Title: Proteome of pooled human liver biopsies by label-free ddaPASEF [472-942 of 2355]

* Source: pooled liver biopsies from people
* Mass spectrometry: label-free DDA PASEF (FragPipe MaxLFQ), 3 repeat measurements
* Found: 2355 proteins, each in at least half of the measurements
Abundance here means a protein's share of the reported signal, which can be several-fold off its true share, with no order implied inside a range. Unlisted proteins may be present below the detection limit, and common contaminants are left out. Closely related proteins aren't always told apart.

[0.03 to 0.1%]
Gene	Protein id
AKR1C3	P42330
ARCN1	P48444
ARF6	P62330
ATP5F1C	P36542
BCKDHA	P12694
COPB1	P53618
COPB2	P35606
CS	O75390
DHRS4	Q9BTZ2
ERLIN2	O94905
FAHD1	Q6P587
GALT	P07902
GCHFR	P30047
GDA	Q9Y2T3
GSTA2	P09210
HDLBP	Q00341
HMGCS1	Q01581
HNRNPA1	P09651
HSD17B12	Q53GQ0
LCP1	P13796
MCCC2	Q9HCC0
NAMPT	P43490
PDHA1	P08559
RAC1	P63000
RAN	P62826
RBP4	P02753
RPL12	P30050
RPL15	P61313
RPL24	P83731
RPL31	P62899
RPL5	P46777
RPL7A	P62424
RPS16	P62249
SLC16A2	P36021
SYNM	O15061
VDAC2	P45880
XYLB	O75191
YBX1	P67809

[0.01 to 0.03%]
Gene	Accession
A1BG	P04217
A1CF	Q9NQ94
AADAC	P22760
AARS1	P49588
AASS	Q9UDR5
ABCD3	P28288
ACACB	O00763
ACAD11	Q709F0
ACLY	P53396
ACOT1	Q86TX2
ACSL3	O95573
ACSM3	Q53FZ2
ACSM5	Q6NUN0
ACSS3	Q9H6R3
ACTA2	P62736
ACTN2	P35609
ACTR2	P61160
ACTR3	P61158
ADHFE1	Q8IWW8
ADK	P55263
AGT	P01019
AGXT2	Q9BYV1
AHSG	P02765
AK1	P00568
AK2	P54819
AK3	Q9UIJ7
AK4	P27144
AMACR	Q9UHK6
AMDHD1	Q96NU7
AMT	P48728
ANXA2	P07355
ANXA5	P08758
AP1B1	Q10567
AP2A2	O94973
AP2M1	Q96CW1
APOA1	P02647
APOC3	P02656
APOE	P02649
APRT	P07741
ARHGDIB	P52566
ARPC1B	O15143
ARPC2	O15144
ASAH1	Q13510
ASGR1	P07306
ATL3	Q6DD88
ATP2A2	P16615
ATP5PO	P48047
ATP6V1A	P38606
BCKDK	O14874
BCL2L13	Q9BXK5
BCO2	Q9BYV7
C1QBP	Q07021
C1QC	P02747
C4B	P0C0L5
CALD1	Q05682
CALM1	P0DP23
CAMK2D	Q13557
CAND1	Q86VP6
CAPN1	P07384
CAPZA1	P52907
CAPZB	P47756
CAST	P20810
CAVIN1	Q6NZI2
CBR4	Q8N4T8
CCT3	P49368
CCT4	P50991
CCT6A	P40227
CCT7	Q99832
CCT8	P50990
CD81	P60033
CDC37	Q16543
CDC42	P60953
CDH1	P12830
CERS2	Q96G23
CFB	P00751
CFL1	P23528
CHDH	Q8NE62
CLIC1	O00299
CLYBL	Q8N0X4
CMPK1	P30085
COASY	Q13057
COL6A2	P12110
COPG1	Q9Y678
CORO1A	P31146
CORO1B	Q9BR76
COX6A1	P12074
CP	P00450
CPNE3	O75131
CPPED1	Q9BRF8
CPT1A	P50416
CRIP2	P52943
CSRP1	P21291
CTNNA1	P35221
CTNNB1	P35222
CTNND1	O60716
CTTN	Q14247
CYB5B	O43169
CYB5R1	Q9UHQ9
CYP27A1	Q02318
CYP4F11	Q9HBI6
CYP8B1	Q9UNU6
DAO	P14920
DBNL	Q9UJU6
DBT	P11182
DDAH1	O94760
DDX17	Q92841
DDX39B	Q13838
DECR2	Q9NUI1
DES	P17661
DHCR24	Q15392
DHRS7	Q9Y394
DHTKD1	Q96HY7
DHX9	Q08211
DLAT	P10515
DNAJA3	Q96EY1
DNAJB9	Q9UBS3
DNPEP	Q9ULA0
DPP3	Q9NY33
DPYSL2	Q16555
DYNC1I2	Q13409
ECHDC1	Q9NTX5
ECHDC3	Q96DC8
EEF1B2	P24534
EHD3	Q9NZN3
EIF2S3	P41091
EIF4H	Q15056
EML4	Q9HC35
ENO2	P09104
ENTPD5	O75356
EPB42	P16452
EPRS1	P07814
ERGIC1	Q969X5
ERLIN1	O75477
ERP29	P30040
ETHE1	O95571
EWSR1	Q01844
EZR	P15311
FDPS	P14324
FDX1	P10109
FECH	P22830
FERMT2	Q96AC1
FHL1	Q13642
FKBP1A	P62942
FKBP2	P26885
FKBP3	Q00688
FKBP4	Q02790
FN1	P02751
FN3K	Q9H479
GAA	P10253
GALE	Q14376
GAMT	Q14353
GC	P02774
GCLC	P48506
GFPT1	Q06210
GFUS	Q13630
GGCT	O75223
GHITM	Q9H3K2
GK	P32189
GLO1	Q04760
GLOD4	Q9HC38
GLUL	P15104
GLYATL1	Q969I3
GLYCTK	Q8IVS8
GNAI2	P04899
GNAS	Q5JWF2
GNB2	P62879
GPX4	P36969
GSN	P06396
GSR	P00390
GSTK1	Q9Y2Q3
GSTZ1	O43708
GUSB	P08236
H4C1	P62805
H6PD	O95479
HACD3	Q9P035
HBG1	P69891
HDGF	P51858
HEBP2	Q9Y5Z4
HLA-A	P04439
HLA-B	P01889
HLA-DRA	P01903
HLA-DRB1	P01911
HNMT	P50135
HNRNPC	P07910
HNRNPH2	P55795
HNRNPH3	P31942
HNRNPL	P14866
HNRNPM	P52272
HPGD	P15428
HSD17B2	P37059
HYOU1	Q9Y4L1
IARS2	Q9NSE4
IGHG3	P01860
IGHG4	P01861
IGKV3-20	P01619
IGLV3-21	P80748
ILF2	Q12905
ILF3	Q12906
ILVBL	A1L0T0
ISOC1	Q96CN7
ITIH1	P19827
ITIH2	P19823
ITIH4	Q14624
KARS1	Q15046
KHDRBS1	Q07666
KHSRP	Q92945
KMO	O15229
KNG1	P01042
KPNB1	Q14974
LACTB	P83111
LDHD	Q86WU2
LHPP	Q9H008
LMAN2	Q12907
LMNB1	P20700
LONP1	P36776
LPCAT3	Q6P1A2
LRPPRC	P42704
LTA4H	P09960
LYPLA1	O75608
MARCKS	P29966
MB	P02144
MGST1	P10620
MGST3	O14880
MIF	P14174
MOGS	Q13724
MSMO1	Q15800
MSRA	Q9UJ68
MT-ATP6	P00846
MTARC1	Q5VT66
MTDH	Q86UE4
MTHFS	P49914
MYBPC1	Q00872
MYDGF	Q969H8
MYH10	P35580
MYL11	Q96A32
MYO1B	O43795
MYO1C	O00159
NACA	E9PAV3
NANS	Q9NR45
NCL	P19338
NDUFA11	Q86Y39
NDUFA9	Q16795
NDUFS2	O75306
NDUFS4	O43181
NDUFV1	P49821
NHERF1	O14745
NME1	P15531
NNMT	P40261
NONO	Q15233
NSFL1C	Q9UNZ2
NUCKS1	Q9H1E3
NUDT5	Q9UKK9
OCIAD1	Q9NX40
OGDH	Q02218
OPLAH	O14841
OXSM	Q9NWU1
PA2G4	Q9UQ80
PAFAH1B1	P43034
PAH	P00439
PAICS	P22234
PAPSS2	O95340
PCBP2	Q15366
PCK1	P35558
PCYOX1	Q9UHG3
PCYT2	Q99447
PDHB	P11177
PDIA5	Q14554
PDLIM2	Q96JY6
PDLIM5	Q96HC4
PDXK	O00764
PDZK1	Q5T2W1
PGM2	Q96G03
PHB1	P35232
PHYH	O14832
PICALM	Q13492
PKM	P14618
PLG	P00747
PLIN2	Q99541
PLS3	P13797
PON2	Q15165
PPA1	Q15181
PPA2	Q9H2U2
PPP1CA	P62136
PRDX5	P30044
PRKAB2	O43741
PRKACA	P17612
PRKAR1A	P10644
PRKAR2A	P13861
PRKDC	P78527
PRPF6	O94906
PRPS1	P60891
PRXL2A	Q9BRX8
PSMA2	P25787
PSMA3	P25788
PSMA4	P25789
PSMA5	P28066
PSMA7	O14818
PSMB3	P49720
PSMB4	P28070
PSMB5	P28074
PSMB6	P28072
PSMB7	Q99436
PSMB8	P28062
PSMC2	P35998
PSMD1	Q99460
PSMD2	Q13200
PSME1	Q06323
PTGR2	Q8N8N7
PYGB	P11216
QARS1	P47897
RAB18	Q9NP72
RAB2A	P61019
RAB7A	P51149
RAD23B	P54727
RAP1A	P62834
RARS1	P54136
RBKS	Q9H477
RBMX	P38159
RDH11	Q8TC12
RDX	P35241
REEP6	Q96HR9
RER1	O15258
RHOA	P61586
RNH1	P13489
RNPEP	Q9H4A4
RPL10	P27635
RPL13	P26373
RPL13A	P40429
RPL14	P50914
RPL18A	Q02543
RPL21	P46778
RPL23	P62829
RPL23A	P62750
RPL27	P61353
RPL27A	P46776
RPL28	P46779
RPL37A	P61513
RPL9	P32969
RPLP1	P05386
RPLP2	P05387
RPS11	P62280
RPS13	P62277
RPS15	P62841
RPS15A	P62244
RPS18	P62269
RPS23	P62266
RPS24	P62847
RPS27L	Q71UM5
RPS3A	P61247
RPS7	P62081
RPS9	P46781
RTN3	O95197
RTN4	Q9NQC3
SAMM50	Q9Y512
SAR1B	Q9Y6B6
SEC13	P55735
SEC23A	Q15436
SEC24C	P53992
SEC31A	O94979
SEC61A1	P61619
SEC61B	P60468
SELENOI	Q9C0D9
SEPHS2	Q99611
SERBP1	Q8NC51
SERPINC1	P01008
SF3B1	O75533
SFPQ	P23246
SFXN5	Q8TD22
SLC25A15	Q9Y619
SLC25A4	P12235
SLC37A4	O43826
SLCO1B1	Q9Y6L6
SLCO2B1	O94956
SNTB1	Q13884
SORBS2	O94875
SPRYD4	Q8WW59
SPTB	P11277
SRPRA	P08240
SRPRB	Q9Y5M8
SRSF1	Q07955
SRSF2	Q01130
SSR1	P43307
SSR4	P51571
STARD10	Q9Y365
STAT3	P40763
STEAP3	Q658P3
STT3A	P46977
SUB1	P53999
SUMO2	P61956
SUOX	P51687
SURF4	O15260
SYNCRIP	O60506
TALDO1	P37837
TBL2	Q9Y4P3
TCP1	P17987
TECR	Q9NZ01
TFG	Q92734
TM7SF2	O76062
TMED10	P49755
TMED2	Q15363
TMED7	Q9Y3B3
TMED9	Q9BVK6
TMT1B	Q6UX53
TPP2	P29144
TPT1	P13693
TRAP1	Q12931
TRIM28	Q13263
TTR	P02766
TXNDC17	Q9BRA2
TXNL1	O43396
TXNRD2	Q9NNW7
TYMP	P19971
UGGT1	Q9NYU2
UGT1A1	P22309
UGT1A6	P19224
UGT1A9	O60656
UQCRFS1	P47985
USO1	O60763
USP14	P54578
USP5	P45974
VAPA	Q9P0L0
VAPB	O95292
VARS1	P26640
VAT1	Q99536
VCL	P18206
VDAC3	Q9Y277
VTN	P04004
WARS1	P23381
WDR1	O75083
XDH	P47989
XRCC5	P13010
XRCC6	P12956
YWHAG	P61981